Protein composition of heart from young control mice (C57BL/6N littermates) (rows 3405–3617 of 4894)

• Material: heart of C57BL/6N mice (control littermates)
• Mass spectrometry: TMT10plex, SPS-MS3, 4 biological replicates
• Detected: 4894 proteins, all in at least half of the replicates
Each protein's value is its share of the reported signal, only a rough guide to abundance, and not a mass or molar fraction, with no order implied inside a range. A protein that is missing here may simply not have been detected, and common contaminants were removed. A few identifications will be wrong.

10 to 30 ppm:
• Aatf, Protein AATF
• Abt1, Activator of basal transcription 1
• Ada, Adenosine deaminase
• Adcy6, Adenylate cyclase type 6
• Ahcyl2, Putative adenosylhomocysteinase 3
• Ahsa2, Activator of 90 kDa heat shock protein ATPase homolog 2
• Aida, Axin interactor, dorsalization-associated protein
• Akap10, A-kinase anchor protein 10, mitochondrial
• Ambp, Protein AMBP
• Arhgap10, Rho GTPase-activating protein 10
• Arhgap23, Rho GTPase-activating protein 23
• Armc10, Armadillo repeat-containing protein 10
• Atp6v0d1, V-type proton ATPase subunit d 1
• Atxn1, Ataxin-1
• Bax, Apoptosis regulator BAX
• Bloc1s5, Biogenesis of lysosome-related organelles complex 1 subunit 5
• Bptf, Bromodomain PHD finger transcription factor
• Casc3, Protein CASC3
• Ccdc8, Coiled-coil domain-containing protein 8 homolog
• Ccdc80, Coiled-coil domain-containing protein 80
• Ccser2, Serine-rich coiled-coil domain-containing protein 2
• Cd44, CD44 antigen
• Cdc42bpa, Serine/threonine-protein kinase MRCK alpha
• Cdk6, Cyclin-dependent kinase 6
• Cdnf, Cerebral dopamine neurotrophic factor
• Chkb, Choline/ethanolamine kinase
• Chmp6, Charged multivesicular body protein 6
• Clasrp, CLK4-associating serine/arginine rich protein
• Cmtr1, Cap-specific mRNA (nucleoside-2'-O-)-methyltransferase 1
• Commd5, COMM domain-containing protein 5
• Cox6a1, Cytochrome c oxidase subunit 6A1, mitochondrial
• Csnk1d, Casein kinase I isoform delta
• Ctbp2, C-terminal-binding protein 2
• Ctnnbip1, Beta-catenin-interacting protein 1
• Ctps2, CTP synthase 2
• Cwf19l2, CWF19-like protein 2
• Cyth2, Cytohesin-2
• Czib, CXXC motif containing zinc binding protein
• D2hgdh, D-2-hydroxyglutarate dehydrogenase, mitochondrial
• Ddhd1, Phospholipase DDHD1
• Ddx20, Probable ATP-dependent RNA helicase DDX20
• Ddx54, ATP-dependent RNA helicase DDX54
• Dimt1, Dimethyladenosine transferase
• Dnm3, Dynamin-3
• Dock11, Dedicator of cytokinesis protein 11
• Dock4, Dedicator of cytokinesis protein 4
• Dpp8, Dipeptidyl peptidase 8
• Ebf3/Ebf2/Ebf1, Transcription factor COE3
• Eif4ebp2, Eukaryotic translation initiation factor 4E-binding protein 2
• Emc4, ER membrane protein complex subunit 4
• Ep400, E1A-binding protein p400
• Esf1, ESF1 homolog
• F10, Coagulation factor X
• Fam177a1, Protein FAM177A1
• Fam32a, Protein FAM32A
• Flad1, FAD synthase
• Fnbp4, Formin-binding protein 4
• Fndc1, Fibronectin type III domain-containing protein 1
• Foxo3, Forkhead box protein O3
• Gabarapl1, Gamma-aminobutyric acid receptor-associated protein-like 1
• Gabpb1, GA-binding protein subunit beta-1
• Galm, Galactose mutarotase
• Gda, Guanine deaminase
• Gkap1, G kinase-anchoring protein 1
• Glipr2, Golgi-associated plant pathogenesis-related protein 1
• Gmeb2, Glucocorticoid modulatory element-binding protein 2
• Gmppb, Mannose-1-phosphate guanylyltransferase catalytic subunit beta
• Gna13, Guanine nucleotide-binding protein subunit alpha-13
• Gnao1, Guanine nucleotide-binding protein G(o) subunit alpha
• Gnb5, Guanine nucleotide-binding protein subunit beta-5
• Gsk3a, Glycogen synthase kinase-3 alpha
• Gucy1a1, Guanylate cyclase soluble subunit alpha-1
• H3-3a/H3-5, Histone H3.3
• Hdac4, Histone deacetylase 4
• Hint3, Adenosine 5'-monophosphoramidase HINT3
• Hmg20a, High mobility group protein 20A
• Hmgn3, High mobility group nucleosome-binding domain-containing protein 3
• Hopx, Homeodomain-only protein
• Hs1bp3, HCLS1-binding protein 3
• Icam2, Intercellular adhesion molecule 2
• Igf2bp1, Insulin-like growth factor 2 mRNA-binding protein 1
• Ints4, Integrator complex subunit 4
• Iqsec1, IQ motif and SEC7 domain-containing protein 1
• Kat8, Histone acetyltransferase KAT8
• Katnb1, Katanin p80 WD40 repeat-containing subunit B1
• L3hypdh, Trans-L-3-hydroxyproline dehydratase
• Lclat1, Lysocardiolipin acyltransferase 1
• Lmtk2, Serine/threonine-protein kinase LMTK2
• Maco1, Macoilin
• Madd, MAP kinase-activating death domain protein
• Mapk7, Mitogen-activated protein kinase 7
• Matn2, Matrilin-2
• Max, Protein max
• Maz, Myc-associated zinc finger protein
• Mb21d2, Nucleotidyltransferase MB21D2
• Memo1, Protein MEMO1
• Mfap5, Microfibrillar-associated protein 5
• Mga, MAX gene-associated protein
• Mgst3, Glutathione S-transferase 3, mitochondrial
• Micos10, MICOS complex subunit Mic10
• Minpp1, Multiple inositol polyphosphate phosphatase 1
• Mmrn1, Multimerin-1
• Morc2a, ATPase MORC2A
• Mrc2, C-type mannose receptor 2
• Mre11, Double-strand break repair protein MRE11
• Mrps24, Small ribosomal subunit protein uS3m
• Mthfd2l, Bifunctional methylenetetrahydrofolate dehydrogenase/cyclohydrolase 2, mitochondrial
• Mvb12a, Multivesicular body subunit 12A
• Mvb12b, Multivesicular body subunit 12B
• Naa30, N-alpha-acetyltransferase 30
• Nav2, Neuron navigator 2
• Necap2, Adaptin ear-binding coat-associated protein 2
• Nectin2, Nectin-2
• Nedd1, Protein NEDD1
• Nfya, Nuclear transcription factor Y subunit alpha
• Nlrx1, NLR family member X1
• Nol7, U3 small nucleolar RNA-associated protein NOL7
• Nop14, Nucleolar protein 14
• Nop53, Ribosome biogenesis protein NOP53
• Npr3, Atrial natriuretic peptide receptor 3
• Ntn1, Netrin-1
• Osbpl1a, Oxysterol-binding protein-related protein 1
• Osbpl3, Oxysterol-binding protein-related protein 3
• Pak4, Serine/threonine-protein kinase PAK 4
• Pbdc1, Protein PBDC1
• Pdzd8, PDZ domain-containing protein 8
• Per1, Period circadian protein homolog 1
• Pet117, Protein PET117 homolog, mitochondrial
• Phc2, Polyhomeotic-like protein 2
• Phip, PH-interacting protein
• Phlda3, Pleckstrin homology-like domain family A member 3
• Phrf1, PHD and RING finger domain-containing protein 1
• Pik3c2a, Phosphatidylinositol 4-phosphate 3-kinase C2 domain-containing subunit alpha
• Pik3r4, Phosphoinositide 3-kinase regulatory subunit 4
• Pithd1, PITH domain-containing protein 1
• Plcd3, 1-phosphatidylinositol 4,5-bisphosphate phosphodiesterase delta-3
• Plcg2, 1-phosphatidylinositol 4,5-bisphosphate phosphodiesterase gamma-2
• Plekha1, Pleckstrin homology domain-containing family A member 1
• Plgrkt, Plasminogen receptor (KT)
• Podxl, Podocalyxin
• Polr1e, DNA-directed RNA polymerase I subunit RPA49
• Polr2m, DNA-directed RNA polymerase II subunit GRINL1A
• Pou2f1, POU domain, class 2, transcription factor 1
• Ppil3, Peptidyl-prolyl cis-trans isomerase-like 3
• Ppp2cb, Serine/threonine-protein phosphatase 2A catalytic subunit beta isoform
• Ppp2r5c, Serine/threonine-protein phosphatase 2A 56 kDa regulatory subunit gamma isoform
• Ptk7, Inactive tyrosine-protein kinase 7
• Pxk, PX domain-containing protein kinase-like protein
• Q80X32, UPF0461 protein C5orf24 homolog
• Q922M7, Ashwin
• Q9D7E4, UPF0449 protein C19orf25 homolog
• R3hdm1, R3H domain containing 1
• Rabl6, Rab-like protein 6
• Ralgapa2, Ral GTPase-activating protein subunit alpha-2
• Rapgef6, Rap guanine nucleotide exchange factor (GEF) 6
• Rasa3, Ras GTPase-activating protein 3
• Rbbp4, Histone-binding protein RBBP4
• Rbm27, RNA-binding protein 27
• Rbp4, Retinol-binding protein 4
• Rbpms2, RNA-binding protein with multiple splicing 2
• Rbsn, Rabenosyn-5
• Rcor1, REST corepressor 1
• Relch, RAB11-binding protein RELCH
• Rexo2, Oligoribonuclease, mitochondrial
• Rgl2, Ral guanine nucleotide dissociation stimulator-like 2
• Rhob, Rho-related GTP-binding protein RhoB
• Rif1, Telomere-associated protein RIF1
• Rmdn2, Regulator of microtubule dynamics protein 2
• Rnaseh2c, Ribonuclease H2 subunit C
• Rptor, Regulatory-associated protein of mTOR
• Sacs, Sacsin
• Sbno1, Protein strawberry notch homolog 1
• Scrn1, Secernin-1
• Sde2, Splicing regulator SDE2
• Seh1l, Nucleoporin SEH1
• Selenon, Selenoprotein N
• Sh3pxd2a, SH3 and PX domain-containing protein 2A
• Smad4, Mothers against decapentaplegic homolog 4
• Smg9, Nonsense-mediated mRNA decay factor SMG9
• Smndc1, Survival of motor neuron-related-splicing factor 30
• Snrpf, Small nuclear ribonucleoprotein F
• Sp110, Sp110 nuclear body protein
• Stag1, Cohesin subunit SA-1
• Stat6, Signal transducer and transcription activator 6
• Stxbp6, Syntaxin-binding protein 6
• Sumf2, Inactive C-alpha-formylglycine-generating enzyme 2
• Surf2, Surfeit locus protein 2
• Syk, Tyrosine-protein kinase SYK
• Synj1, Synaptojanin-1
• Taf1, Transcription initiation factor TFIID subunit 1
• Tfb1m, Dimethyladenosine transferase 1, mitochondrial
• Thap11, THAP domain-containing protein 11
• Thap12, 52 kDa repressor of the inhibitor of the protein kinase
• Thy1, Thy-1 membrane glycoprotein
• Tmcc3, Transmembrane and coiled-coil domain protein 3
• Tmem186, Transmembrane protein 186
• Tmtc3, Protein O-mannosyl-transferase TMTC3
• Tnfaip8, Tumor necrosis factor alpha-induced protein 8
• Tubg1/Tubg2, Tubulin gamma-1 chain
• Uhrf1, E3 ubiquitin-protein ligase UHRF1
• Uprt, Uracil phosphoribosyltransferase homolog
• Uqcc6, Ubiquinol-cytochrome c reductase complex assembly factor 6
• Usp39, Ubiquitin carboxyl-terminal hydrolase 39
• Uvrag, UV radiation resistance-associated protein
• Wdr44, WD repeat-containing protein 44
• Wwox, WW domain-containing oxidoreductase
• Xab2, Pre-mRNA-splicing factor SYF1
• Yes1, Tyrosine-protein kinase Yes
• Zc3hc1, Zinc finger C3HC-type protein 1
• Zfp62, Zinc finger protein 62
• Zfp644, Zinc finger protein 644
• Zmym4, Zinc finger MYM-type protein 4
• Znf148, Zinc finger protein 148